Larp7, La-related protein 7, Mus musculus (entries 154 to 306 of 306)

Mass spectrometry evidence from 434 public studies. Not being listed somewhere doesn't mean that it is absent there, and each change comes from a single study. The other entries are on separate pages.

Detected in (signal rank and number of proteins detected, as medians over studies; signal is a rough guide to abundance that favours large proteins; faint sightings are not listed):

• pancreatic cancer cells | no. 2900 of 7100 (1 study)
• femur | no. 2800 of 6200 (1 study)
• osteoclasts | no. 2000 of 3400 (1 study)
• forearm bone | no. 2800 of 6400 (1 study)
• lung fibroblasts | no. 3000 of 7100 (1 study)
• dentate gyrus granule cell layer | no. 2200 of 3700 (1 study)
• intestinal organoids | no. 2600 of 5300 (2 studies, 2500 to 2600)
• Hoxb8-derived macrophages | no. 2500 of 5100 (2 studies, 2500 to 2600)
• midbrain | no. 2500 of 5100 (1 study)
• bone marrow neutrophils | no. 2300 of 4100 (2 studies, 1800 to 2800)
• GT1-7 cells | no. 2200 of 3700 (1 study)
• bone marrow monocytes | no. 2400 of 4100 (1 study)
• cortical GFP-negative cells | no. 2300 of 3900 (2 studies, 2200 to 2400)
• intestinal crypts | no. 2300 of 3800 (2 studies, 1700 to 2800)
• gonadal adipose tissue | no. 3000 of 6400 (1 study)
• blood myeloid cells | no. 2900 of 6000 (1 study)
• dorsal root ganglion | no. 3300 of 7900 (3 studies, 2100 to 3600)
• cerebellum | no. 3100 of 6600 (5 studies, 2200 to 3400)
• lung | no. 3000 of 6500 (12 studies, middle half 2700 to 3600)
• reprogrammed hepatocytes | no. 2400 of 3800 (1 study)
• activated splenocytes | no. 2800 of 5000 (1 study)
• Hoxb8-derived neutrophils | no. 2400 of 3900 (1 study)
• preosteoclasts | no. 2900 of 5600 (1 study)
• stomach | no. 3400 of 7700 (3 studies, 2700 to 4600)
• alveolar type 2 cells | no. 2400 of 3700 (1 study)
• striatum | no. 3000 of 5800 (4 studies, 2500 to 3700)
• colon | no. 3600 of 8200 (4 studies, 2300 to 4000)
• cortical cultures | no. 2600 of 4200 (1 study)
• macrophages | no. 3000 of 5500 (2 studies, 2500 to 3500)
• liver | no. 3200 of 6200 (33 studies, middle half 2600 to 3800)
• pancreatic islets | no. 3400 of 7200 (4 studies, 3100 to 4300)
• small intestine epithelium | no. 2700 of 4200 (2 studies, 2400 to 2900)
• visceral adipose tissue | no. 3300 of 6300 (2 studies, 2300 to 4200)
• brown adipose tissue | no. 3200 of 6000 (3 studies, 3000 to 4000)
• small intestine | no. 3200 of 6000 (2 studies, 2100 to 4300)
• kidney | no. 3200 of 6000 (13 studies, middle half 2700 to 3700)
• pancreas | no. 3600 of 7400 (2 studies, 2700 to 4500)
• calvarial osteoblasts | no. 2900 of 4800 (1 study)
• peritoneal macrophages | no. 3500 of 6800 (1 study)
• full-grown oocytes | no. 2800 of 4200 (1 study)
• intestine | no. 3800 of 7800 (2 studies)
• cardiomyocytes | no. 3300 of 5800 (2 studies, 2900 to 3700)
• subcutaneous adipose tissue | no. 3400 of 6200 (2 studies, 2500 to 4300)
• hippocampus | no. 3500 of 6500 (7 studies, 2700 to 4500)
• brain | no. 3600 of 6900 (13 studies, middle half 2800 to 4100)
• subcutaneous white adipose tissue | no. 3700 of 7100 (2 studies, 3500 to 3900)
• left atrium | no. 3400 of 5500 (1 study)
• distal colon | no. 3600 of 6000 (1 study)
• cultured microglia | no. 3900 of 7000 (1 study)
• proximal colon | no. 3600 of 5900 (1 study)
• ileum | no. 3700 of 6100 (1 study)
• epididymal white adipose tissue | no. 3700 of 6100 (2 studies, 3000 to 4400)
• MIN6 cells | no. 3600 of 5600 (2 studies, 1700 to 5500)
• cerebral cortex | no. 4000 of 6700 (6 studies, 1900 to 4600)
• sciatic nerve | no. 4100 of 7000 (3 studies, 2700 to 4200)
• primary neurons | no. 4700 of 9200 (1 study)
• thalamus | no. 4600 of 8800 (1 study)
• right atrium | no. 3600 of 5500 (2 studies, 3500 to 3700)
• right ventricle | no. 3600 of 5100 (1 study)
• hypothalamus | no. 4100 of 6600 (2 studies, 3800 to 4300)
• adipose tissue | no. 4100 of 6500 (1 study)
• gonadal white adipocytes | no. 4600 of 7600 (1 study)
• skeletal muscle | no. 4700 of 7500 (2 studies, 3900 to 5400)
• brain endothelial cells | no. 4700 of 7200 (1 study)
• kidney tubules | no. 4600 of 6600 (1 study)
• thoracic aorta | no. 5100 of 7900 (1 study)
• hippocampal neurons | no. 5000 of 7300 (2 studies, 4400 to 5600)

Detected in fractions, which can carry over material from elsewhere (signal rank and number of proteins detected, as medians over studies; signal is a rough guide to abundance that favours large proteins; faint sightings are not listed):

• testis, 80S ribosomes | no. 53 of 1400 (1 study)
• pachytene/diplotene/diakinesis spermatocytes, chromatin | no. 170 of 2000 (1 study)
• liver, membranes | no. 270 of 3500 (1 study)
• iKras PDAC cells, RNA-bound proteins (OOPS interface) | no. 240 of 2200 (1 study)
• leptotene/zygotene spermatocytes, chromatin | no. 240 of 1700 (1 study)
• liver, cytoplasm | no. 570 of 6600 (1 study)
• embryonic stem cells, nucleus | no. 630 of 4900 (2 studies, 460 to 800)
• forebrain excitatory neurons, nucleus | no. 460 of 2100 (1 study)
• embryonic stem cells, chromatin | no. 650 of 3900 (4 studies, 380 to 760)
• pluripotent stem cells, chromatin | no. 800 of 5600 (1 study)
• epiblast stem cells, chromatin | no. 690 of 4000 (1 study)
• C2C12 cells, nucleus | no. 840 of 5800 (1 study)
• liver, pericentric heterochromatin | no. 540 of 2100 (1 study)
• early differentiated embryonic stem cells, chromatin | no. 770 of 4200 (1 study)
• embryonic stem cells, nuclear extract | no. 850 of 3800 (1 study)
• brain, nucleus | no. 910 of 3100 (1 study)
• bone marrow, cytoplasm | no. 1800 of 7300 (1 study)
• bone marrow, membranes | no. 2500 of 8500 (1 study)

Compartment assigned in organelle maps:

• nucleus | liver

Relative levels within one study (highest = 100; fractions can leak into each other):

• thymus 100, spleen 42
• blastocyst 100, morula 51, 8-cell embryo 50, MII oocytes 30, down to 4-cell embryo 25
• microglia 100, BV-2 cells 37, cultured microglia 16
• small intestine 100, bone marrow 98, spleen 89, large intestine 89, down to skeletal muscle 43
• paw skin 100, dorsal root ganglion 81, sciatic nerve 59, dorsal spinal cord 41

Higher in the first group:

• 8-cell embryo vs 4-cell embryo — mouse oocytes and preimplantation embryos — 2x (n=3)
• activated vs naive — primary B cells from mouse lymph nodes — 2x (n=3)
• blastocyst vs full-grown oocyte — blastocysts from C57BL/6J female x PWK/PhJ male mice, cultured in vitro from 8-cell embryos vs full-grown oocytes of C57BL/6J female mice — quantified only in Blastocyst (n=2)
• liver-specific Lonp1 knockout vs wild type — liver of mice — 1.6x (n=3)
• 4F mini-oocytes (day 21) vs in vivo fully grown oocytes — oocyte-like cells (mini-oocytes) induced in culture from mouse embryonic stem cells vs fully grown oocytes collected from ovaries of mice — 1.9x (n=3)
• valinomycin vs vehicle — mouse NIH-3T3 fibroblasts — 1.5x (n=3)
• Oat knockout vs heterozygous — retina of Oat mutant mouse line — 1.5x (n=4)
• early pachytene vs zygotene spermatocytes — sorted male germ cells from mouse testis — 1.6x (n=3)

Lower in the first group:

• CRM12 C. rodentium-attached cells (6 dpi) vs uninfected — EpCAM+ colonic epithelial cells sorted from distal colon of C57BL/6 mice — 1.3x (n=3)
• C. rodentium-attached vs non-attached cells, wild-type infection at 6 dpi — EpCAM+ colonic epithelial cells sorted from distal colon of C57BL/6 mice — 1.4x (n=3)
• C. rodentium-attached vs non-attached cells, CRM12 infection at 6 dpi — EpCAM+ colonic epithelial cells sorted from distal colon of C57BL/6 mice — 1.5x (n=3)
• CHIR99021 only (PD0325901 withdrawn) for 3 days vs 2iL — mouse E14Tg2a embryonic stem cells — 1.6x (n=3)
• 30% caloric restriction vs ad libitum feeding, both with vehicle — kidney of adult male C57Bl6 mice — quantified only in ad libitum (n=5)
• 4 weeks vs 1 week of age — kidney of C57BL/6J mice — 2.1x (n=10)
• IgE and IL-4 vs untreated — cultured primary mouse mast cells — 1.8x (n=4)
• IgE, IL-4 and IL-33 vs untreated — cultured primary mouse mast cells — 1.6x (n=4)
• tirapazamine-resistant subline (kept in 5 µM tirapazamine) vs parental line — mouse MH22a hepatoma cells — 1.4x (n=3)
• E15.5 vs E14 — neocortex lysate of CD-1 mice — 1.8x (n=3)
• postnatal day 5 vs day 2 — oocytes isolated from mouse ovaries — 3.3x (n=6)
• postnatal day 15 vs day 10 — oocytes isolated from mouse ovaries — 1.7x (n=6)
• beta-cell Vps41 knockout vs floxed control — pancreatic islets of female mice — 1.6x (n=3)

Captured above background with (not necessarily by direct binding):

• TRAK RNA probe pull-down vs FLUC RNA probe pull-down — lysates of differentiated mouse CAD cells — 3x (n=4)
• EU-labelled vs no-EU control, 0 h of NANOG degradation — EU-RNA click-chemistry pull-downs from mouse embryonic stem cells — quantified only in EU 0 h (n=3)
• EU-labelled vs no-EU control, 2 h of NANOG degradation — EU-RNA click-chemistry pull-downs from mouse embryonic stem cells — quantified only in EU 2 h (n=3)
• EU-labelled vs no-EU control, 6 h of NANOG degradation — EU-RNA click-chemistry pull-downs from mouse embryonic stem cells — quantified only in EU 6 h (n=3)
• KLF5 antibody pull-down vs IgG control — anti-KLF5 and control IgG immunoprecipitations from mouse E14 embryonic stem cells — quantified only in ESC KLF5 (n=3)
• HA ribosome pull-down vs control without HA, after transverse aortic constriction — TRAP eluates from hearts of RiboTag mice — quantified only in TAC HA (n=4)
• let-7c pull-down vs negative control RNA pull-down — RNA pull-downs from mouse Neuro-2a cells — 31x (n=3)
• NET RNA probe pull-down vs FLUC RNA probe pull-down — lysates of differentiated mouse Neuro-2a cells — 2.2x (n=4)
• TRAK RNA probe pull-down vs FLUC RNA probe pull-down — lysates of differentiated mouse Neuro-2a cells — 2.7x (n=4)
• MCM2-TurboID pull-down vs control — streptavidin pull-downs of biotinylated proteins from S-phase synchronized mouse NIH3T3 cells — 8.3x (n=2)
• POLE3-TurboID pull-down vs control — streptavidin pull-downs of biotinylated proteins from S-phase synchronized mouse NIH3T3 cells — 21x (n=2)
• POLE4-TurboID pull-down vs control — streptavidin pull-downs of biotinylated proteins from S-phase synchronized mouse NIH3T3 cells — 5.1x (n=2)
• Biotin-pd7SK pull-down vs scrambled Biotin-scr control — streptavidin pull-downs with biotinylated RNA oligonucleotides from lysate of mouse NSC-34 cells — 30x (n=3)

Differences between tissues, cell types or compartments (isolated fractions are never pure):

• cerebellum vs frontal cortex — Mus musculus — 1.9x higher (n=8)
• dorsal spinal cord vs dorsal root ganglia — Mus musculus — 1.9x lower (n=6)
• villi vs crypts, both pair-fed — Mus musculus — 1.7x lower (n=7)
• liver vs brain — Mus musculus — 1.4x higher (n=2)
• lung vs liver, ZT7 — Mus musculus nuclear extract — 1.7x lower (n=3)
• nucleus vs cytosol — mouse neural stem cells — 1.8x lower (n=4)
• outer nuclear layer vs photoreceptor segments, in control mice — Mus musculus — 12x higher (n=6)
• TIS vs parental cell lysate — Mus musculus T-cell blasts — 5.3x lower (n=3)
• exosomes vs parental cell lysate — Mus musculus T-cell blasts — 6.2x lower (n=3)
• thymus vs spleen — Mus musculus — 2.1x higher (n=3)

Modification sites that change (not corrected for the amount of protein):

• S227 phosphorylation (Q05CL8): high KCl (56 mM, 5 min) vs low KCl (5.6 mM, 5 min) — cultured hippocampal neurons from mouse embryos (DIV21) — 2.1x higher (n=4)
• S227 phosphorylation (Q05CL8): pilocarpine-induced status epilepticus vs mock treatment, both 4 h after, diazepam given to both — hippocampus of adult male C57BL/6N mice — 1.4x lower (n=4)
• S253 phosphorylation (Q05CL8): chronic insulin vs untreated, both insulin-stimulated — mouse 3T3-L1 adipocytes differentiated in culture — 1.9x lower (n=4)
• S253 phosphorylation (Q05CL8): Ybx1 shRNA knockdown vs non-targeting shRNA — mouse Ba/F3 pro-B cells expressing JAK2 V617F — 1.9x higher (n=4)
• S253 phosphorylation (Q05CL8): etoposide (0.5 µM, 4 h) vs untreated — mouse embryonic stem cells grown in SILAC medium — 1.7x lower (n=2)
• S256 phosphorylation (Q05CL8): chronic insulin vs untreated, both insulin-stimulated — mouse 3T3-L1 adipocytes differentiated in culture — 1.9x lower (n=4)
• S256 phosphorylation (Q05CL8): Ybx1 shRNA knockdown vs non-targeting shRNA — mouse Ba/F3 pro-B cells expressing JAK2 V617F — 1.9x higher (n=4)
• S256 phosphorylation (Q05CL8): 450 mOsm/l medium vs 350 mOsm/l control, both at 37 °C — quiescent primary lung fibroblasts from mice, grown to confluence in culture — 1.6x higher (n=2)
• S334 phosphorylation (Q05CL8): ruxolitinib and EPO vs EPO alone, wild-type JAK2 — mouse Ba/F3 pro-B cells expressing JAK2 — 1.6x higher (n=4)
• S334 phosphorylation (Q05CL8): Ybx1 shRNA knockdown vs non-targeting shRNA — mouse Ba/F3 pro-B cells expressing JAK2 V617F — 8.4x higher (n=4)
• S334 and/or T335 phosphorylation (Q05CL8): dexamethasone vs untreated, both unstimulated — mouse 3T3-L1 adipocytes differentiated in culture — 1.6x lower (n=4)
• T251 phosphorylation (Q05CL8): ErbB2 knock-in with ERRα knockout vs wild type — hearts of 15-week-old male FVB mice — 2.4x lower (n=5)
• T251 phosphorylation (Q05CL8): 450 mOsm/l medium vs 350 mOsm/l control, both at 37 °C — quiescent primary lung fibroblasts from mice, grown to confluence in culture — 1.4x higher (n=2)
• T335 phosphorylation (Q05CL8): ruxolitinib and EPO vs EPO alone, wild-type JAK2 — mouse Ba/F3 pro-B cells expressing JAK2 — 1.8x higher (n=4)
• T335 phosphorylation (Q05CL8): Ybx1 shRNA knockdown vs non-targeting shRNA — mouse Ba/F3 pro-B cells expressing JAK2 V617F — 56x higher (n=4)
• T335 phosphorylation (Q05CL8): 450 mOsm/l medium vs 350 mOsm/l control, both at 37 °C — quiescent primary lung fibroblasts from mice, grown to confluence in culture — 2.2x lower (n=2)
• T335 phosphorylation (Q05CL8): 32 °C vs 37 °C, both in 350 mOsm/l medium — quiescent primary lung fibroblasts from mice, grown to confluence in culture — 1.9x lower (n=2)
• T428 phosphorylation (Q05CL8): ruxolitinib and EPO vs EPO alone, wild-type JAK2 — mouse Ba/F3 pro-B cells expressing JAK2 — 1.6x higher (n=4)